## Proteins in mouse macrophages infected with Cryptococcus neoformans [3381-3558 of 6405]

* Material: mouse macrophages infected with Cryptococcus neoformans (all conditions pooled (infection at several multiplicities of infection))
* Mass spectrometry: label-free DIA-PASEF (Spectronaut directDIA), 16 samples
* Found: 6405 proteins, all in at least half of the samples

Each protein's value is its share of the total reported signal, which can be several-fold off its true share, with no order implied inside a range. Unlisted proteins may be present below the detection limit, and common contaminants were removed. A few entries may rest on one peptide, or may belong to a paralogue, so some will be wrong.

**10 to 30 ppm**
* Aasdhppt – L-aminoadipate-semialdehyde dehydrogenase-phosphopantetheinyl transferase
* Ahsa2 – Activator of 90 kDa heat shock protein ATPase homolog 2
* Akt1 – RAC-alpha serine/threonine-protein kinase
* Arfip1 – Arfaptin-1
* Atrx – Transcriptional regulator ATRX
* Atxn2 – Ataxin-2
* Baiap2 – BAR/IMD domain-containing adapter protein 2
* Bicd2 – Protein bicaudal D homolog 2
* Bin2 – Bridging integrator 2
* Bod1l – Biorientation of chromosomes in cell division protein 1-like 1
* Bphl – Serine hydrolase BPHL
* Ccdc9 – Coiled-coil domain-containing protein 9
* Ccdc97 – Coiled-coil domain-containing protein 97
* Cdc23 – Cell division cycle protein 23 homolog
* Cdca7 – Cell division cycle-associated protein 7
* Cdk5 – Cyclin-dependent kinase 5
* Cep43 – Centrosomal protein 43
* Cfap418 – Cilia- and flagella-associated protein 418
* Cfl2 – Cofilin-2
* Chchd5 – Coiled-coil-helix-coiled-coil-helix domain-containing protein 5
* Chd1 – Chromodomain-helicase-DNA-binding protein 1
* Chd1l – Chromodomain-helicase-DNA-binding protein 1-like
* Ciao3 – Cytosolic iron-sulfur assembly component 3
* Clybl – Citramalyl-CoA lyase, mitochondrial
* CNA04920 – Eukaryotic translation initiation factor 3 subunit M from Cryptococcus neoformans
* CNA08250 – DUF6987 domain-containing protein from Cryptococcus neoformans
* CNB02830 – Ribosome assembly factor mrt4 from Cryptococcus neoformans
* CNB04050 – Glucose-6-phosphate isomerase from Cryptococcus neoformans
* CNC00360 – protein-serine/threonine phosphatase from Cryptococcus neoformans
* CNC02480 – Glycerol-3-phosphate dehydrogenase [NAD(+)] from Cryptococcus neoformans
* CNC04490 – NADH dehydrogenase [ubiquinone] 1 beta subcomplex subunit 7 from Cryptococcus neoformans
* CNC05360 – 60s ribosomal protein l5-b, putative from Cryptococcus neoformans
* CND03850 – homoisocitrate dehydrogenase from Cryptococcus neoformans
* CNE02610 – Nucleoside diphosphate kinase from Cryptococcus neoformans
* CNE02800 – NADH:ubiquinone oxidoreductase-like 20kDa subunit domain-containing protein from Cryptococcus neoformans
* CNG03100 – malate dehydrogenase from Cryptococcus neoformans
* CNG04220 – 12 kDa heat shock protein (Glucose and lipid-regulated protein), putative from Cryptococcus neoformans
* CNH01520 – 2-isopropylmalate synthase from Cryptococcus neoformans
* CNI03780 – Expressed protein from Cryptococcus neoformans
* CNJ02270 – Phenylalanine--tRNA ligase alpha subunit from Cryptococcus neoformans
* CNK03100 – 60s ribosomal protein l23, putative from Cryptococcus neoformans
* CNL06390 – Zuotin, putative from Cryptococcus neoformans
* CNM02240 – 60S ribosomal protein L32 from Cryptococcus neoformans
* CNM02320 – Structural constituent of ribosome, putative from Cryptococcus neoformans
* Cnot10 – CCR4-NOT transcription complex subunit 10
* Cnot8 – CCR4-NOT transcription complex subunit 8
* Cops7b – COP9 signalosome complex subunit 7b
* Csnk1e – Casein kinase I isoform epsilon
* Ctsl – Procathepsin L
* Dcaf7 – DDB1- and CUL4-associated factor 7
* Dennd10 – DENN domain-containing protein 10
* Deptor – DEP domain-containing mTOR-interacting protein
* Dhdh – Trans-1,2-dihydrobenzene-1,2-diol dehydrogenase
* Dusp12 – Dual specificity protein phosphatase 12
* Eif2d – Eukaryotic translation initiation factor 2D
* Ep300 – Histone acetyltransferase p300
* Gas7 – Growth arrest-specific protein 7
* Gatc – Glutamyl-tRNA(Gln) amidotransferase subunit C, mitochondrial
* Gatd3 – Glutamine amidotransferase-like class 1 domain-containing protein 3, mitochondrial
* Gde1 – Glycerophosphodiester phosphodiesterase 1
* Gmeb2 – Glucocorticoid modulatory element-binding protein 2
* Golga3 – Golgin subfamily A member 3
* Gpaa1 – GPI-anchor transamidase component GPAA1
* Gpkow – G-patch domain and KOW motifs-containing protein
* Grsf1 – G-rich sequence factor 1
* Gtpbp3 – 5-taurinomethyluridine-[tRNA] synthase subunit GTPB3, mitochondrial
* Hax1 – HCLS1-associated protein X-1
* Hdhd3 – Haloacid dehalogenase-like hydrolase domain-containing protein 3
* Hemk2 – Methyltransferase HEMK2
* Hltf – Helicase-like transcription factor
* Ikbkb – Inhibitor of nuclear factor kappa-B kinase subunit beta
* Ipo13 – Importin-13
* Itch – E3 ubiquitin-protein ligase Itchy
* Kif20a – Kinesin-like protein KIF20A
* Knop1 – Lysine-rich nucleolar protein 1
* Luzp1 – Leucine zipper protein 1
* Lypla2 – Acyl-protein thioesterase 2
* Map2k3 – Dual specificity mitogen-activated protein kinase kinase 3
* Med23 – Mediator of RNA polymerase II transcription subunit 23
* Mkln1 – Muskelin
* Mocs3 – Adenylyltransferase and sulfurtransferase MOCS3
* Morc3 – MORC family CW-type zinc finger protein 3
* Mrps25 – Small ribosomal subunit protein mS25
* Mtss1 – Protein MTSS 1
* Naa16 – N-alpha-acetyltransferase 16, NatA auxiliary subunit
* Naa38 – N-alpha-acetyltransferase 38, NatC auxiliary subunit
* Naga – Alpha-N-acetylgalactosaminidase
* Nanp – N-acylneuraminate-9-phosphatase
* Ncln – BOS complex subunit NCLN
* Ndufa12 – NADH dehydrogenase [ubiquinone] 1 alpha subcomplex subunit 12
* Ndufaf5 – Arginine-hydroxylase NDUFAF5, mitochondrial
* Ndufaf6 – NADH dehydrogenase (ubiquinone) complex I, assembly factor 6
* Nelfa – Negative elongation factor A
* Nipsnap2 – Protein NipSnap homolog 2
* Nsmce3 – Non-structural maintenance of chromosomes element 3 homolog
* Paip1 – Polyadenylate-binding protein-interacting protein 1
* Parp14 – Protein mono-ADP-ribosyltransferase PARP14
* Pbrm1 – Protein polybromo-1
* Pctp – Phosphatidylcholine transfer protein
* Pdlim5 – PDZ and LIM domain protein 5
* Pdrg1 – p53 and DNA damage-regulated protein 1
* Pef1 – Peflin
* Pex11b – Peroxisomal membrane protein 11B
* Phc2 – Polyhomeotic-like protein 2
* Pias4 – E3 SUMO-protein ligase PIAS4
* Pin1 – Peptidyl-prolyl cis-trans isomerase NIMA-interacting 1
* Polr1f – DNA-directed RNA polymerase I subunit RPA43
* Polr2g – DNA-directed RNA polymerase II subunit RPB7
* Ppp2r1b – Serine/threonine-protein phosphatase 2A 65 kDa regulatory subunit A beta isoform
* Ppp2r2d – Serine/threonine-protein phosphatase 2A 55 kDa regulatory subunit B delta isoform
* Prrc1 – Protein PRRC1
* Prrc2b – Protein PRRC2B
* Prxl2a – Peroxiredoxin-like 2A
* Psmg4 – Proteasome assembly chaperone 4
* Pstpip1 – Proline-serine-threonine phosphatase-interacting protein 1
* Ptpn2 – Tyrosine-protein phosphatase non-receptor type 2
* Pum2 – Pumilio homolog 2
* Pym1 – Partner of Y14 and mago
* Rab8a – Ras-related protein Rab-8A
* Rabep1 – Rab GTPase-binding effector protein 1
* Racgap1 – Rac GTPase-activating protein 1
* Rbm4 – RNA-binding protein 4
* Rdh14 – Retinol dehydrogenase 14
* Rfk – Riboflavin kinase
* Rgs1 – Regulator of G-protein signaling 1
* Rheb – GTP-binding protein Rheb
* Riok3 – Serine/threonine-protein kinase RIO3
* Rnf123 – E3 ubiquitin-protein ligase RNF123
* Rnf2 – E3 ubiquitin-protein ligase RING2
* Rpusd2 – Pseudouridylate synthase RPUSD2
* Runx1 – Runt-related transcription factor 1
* Rxrb – Retinoic acid receptor RXR-beta
* Scfd1 – Sec1 family domain-containing protein 1
* Scrn2 – Secernin-2
* Sdf4 – 45 kDa calcium-binding protein
* Sdhaf2 – Succinate dehydrogenase assembly factor 2, mitochondrial
* Sdhc – Succinate dehydrogenase cytochrome b560 subunit, mitochondrial
* Sec22b – Vesicle-trafficking protein SEC22b
* Sf3b5 – Splicing factor 3B subunit 5
* Sh3bgrl2 – SH3 domain-binding glutamic acid-rich-like protein 2
* Slc11a2 – Natural resistance-associated macrophage protein 2
* Slc12a4 – Solute carrier family 12 member 4
* Smad4 – Mothers against decapentaplegic homolog 4
* Snf8 – Vacuolar-sorting protein SNF8
* Sntb2 – Beta-2-syntrophin
* Snx15 – Sorting nexin-15
* Snx17 – Sorting nexin-17
* Snx18 – Sorting nexin-18
* Speg – Striated muscle-specific serine/threonine-protein kinase
* Stambpl1 – AMSH-like protease
* Stat6 – Signal transducer and transcription activator 6
* Sting1 – Stimulator of interferon genes protein
* Stxbp3 – Syntaxin-binding protein 3
* Syk – Tyrosine-protein kinase SYK
* Taf12 – Transcription initiation factor TFIID subunit 12
* Tal1 – T-cell acute lymphocytic leukemia protein 1 homolog
* Tbl2 – Transducin beta-like protein 2
* Tbrg1 – Transforming growth factor beta regulator 1
* Ticam2 – TIR domain-containing adapter molecule 2
* Timm10b – Mitochondrial import inner membrane translocase subunit Tim10 B
* Tjp2 – Tight junction protein 2
* Tomm22 – Mitochondrial import receptor subunit TOM22 homolog
* Tprkb – EKC/KEOPS complex subunit Tprkb
* Trip10 – Cdc42-interacting protein 4
* Ttc4 – Tetratricopeptide repeat protein 4
* Tubgcp4 – Gamma-tubulin complex component 4
* Uck1 – Uridine-cytidine kinase 1
* Ugdh – UDP-glucose 6-dehydrogenase
* Unc93b1 – Protein unc-93 homolog B1
* Uqcrh – Cytochrome b-c1 complex subunit 6, mitochondrial
* Usf1 – Upstream stimulatory factor 1
* Vps36 – Vacuolar protein-sorting-associated protein 36
* Vrk3 – Serine/threonine-protein kinase VRK3
* Wbp4 – WW domain-binding protein 4
* Zcchc10 – Zinc finger CCHC domain-containing protein 10
* Zfpl1 – Zinc finger protein-like 1
* Znf638 – Zinc finger protein 638
* Znhit6 – Box C/D snoRNA protein 1